# Human MCF10A breast epithelial cells treated with a mixture of Mn2L2 and PtDAPCl2

Here the dinuclear manganese superoxide dismutase/catalase mimetic Mn2L2 and the platinum(II) complex PtDAPCl2 were added together as separate compounds, not as a preformed adduct. MCF10A, a non-tumorigenic human mammary epithelial line, was used as the healthy-cell model. Treated cells were compared with untreated cells by label-free proteomics.

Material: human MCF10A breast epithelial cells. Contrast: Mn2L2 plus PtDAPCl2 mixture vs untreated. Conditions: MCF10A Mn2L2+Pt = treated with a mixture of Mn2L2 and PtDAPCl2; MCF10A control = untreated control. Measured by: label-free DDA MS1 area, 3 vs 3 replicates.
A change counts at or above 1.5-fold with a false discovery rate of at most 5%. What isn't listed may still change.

Of 2551 proteins compared, 4 were higher and 4 lower in “MCF10A Mn2L2+Pt” than in “MCF10A control”.

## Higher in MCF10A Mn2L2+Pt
gene	protein	fold change	q
CRABP2	Cellular retinoic acid-binding protein 2	4.4×	0.03
EPHX1	Epoxide hydrolase 1	3.1×	0.03
NQO1	NAD(P)H dehydrogenase [quinone] 1	2.5×	0.02
GCLC	Glutamate--cysteine ligase catalytic subunit	2.5×	0.03

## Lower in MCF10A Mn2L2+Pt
gene name	name	fold change	q
GLUL	Glutamine synthetase	6.4×	0.007
NDUFA7	NADH dehydrogenase [ubiquinone] 1 alpha subcomplex subunit 7	5.4×	0.03
TACSTD2	Tumor-associated calcium signal transducer 2	4.6×	0.007
SDHB	Succinate dehydrogenase [ubiquinone] iron-sulfur subunit, mitochondrial	3.2×	0.03

The increases are dominated by NRF2 target genes (NQO1, GCLC, EPHX1) together with CRABP2, consistent with an oxidative-stress adaptive response. Decreases include the complex I subunit NDUFA7, the complex II subunit SDHB and glutamine synthetase.